PE O-32:2

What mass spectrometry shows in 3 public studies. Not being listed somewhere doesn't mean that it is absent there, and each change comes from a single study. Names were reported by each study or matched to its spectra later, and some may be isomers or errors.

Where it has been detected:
- brain organoids (Homo sapiens) [1 study]
- A375 cells (Homo sapiens) [1 study]
- brain (Mus musculus) [1 study]
- spinal cord (Mus musculus) [1 study]